== CG11334 – Methylthioribose-1-phosphate isomerase, Drosophila melanogaster ==

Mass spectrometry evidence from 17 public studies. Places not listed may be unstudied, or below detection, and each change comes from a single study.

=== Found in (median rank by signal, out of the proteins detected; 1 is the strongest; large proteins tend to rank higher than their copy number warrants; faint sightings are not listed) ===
• testis [no. 480 of 5700 (1 study)]
• preblastoderm embryo extract [no. 340 of 2500 (1 study)]
• S2R+ cells [no. 730 of 4200 (1 study)]
• prepupa [no. 1200 of 6900 (1 study)]
• embryo [no. 590 of 1600 (1 study)]
• larva [no. 1300 of 5100 (2 studies, 960 to 1500)]
• flight muscle [no. 840 of 2200 (1 study)]
• head [no. 1200 of 4600 (4 studies, 640 to 2200)]
• whole body [no. 1100 of 3100 (3 studies, 640 to 1300)]
• midgut [no. 1200 of 2400 (1 study)]

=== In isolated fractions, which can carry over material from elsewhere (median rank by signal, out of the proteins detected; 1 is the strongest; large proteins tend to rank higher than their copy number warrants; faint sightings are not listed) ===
• L2-4 cells, cytoplasm [no. 490 of 3300 (1 study)]
• L2-4 cells, membranes [no. 680 of 3900 (1 study)]
• L2-4 cells, soluble nuclear extract [no. 980 of 3800 (1 study)]
• L2-4 cells, chromatin [no. 970 of 3400 (1 study)]

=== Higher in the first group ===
• P. entomophila infection (6 h) vs uninfected [dissected guts of adult male Drosophila melanogaster]: 2.3x (n=5)
• P. entomophila infection (16 h) vs uninfected [dissected guts of adult male Drosophila melanogaster]: 2.7x (n=5)
• P. entomophila infection (16 h) vs uninfected [dissected guts of adult female Drosophila melanogaster]: 3.5x (n=5)

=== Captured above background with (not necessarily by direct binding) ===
• cytosolic V5-TurboID vs lacZ without TurboID [NeutrAvidin pull-downs of biotinylated proteins from fat body of Drosophila melanogaster larvae 0 h after wing imaginal disc ablation]: 4.7x (n=3)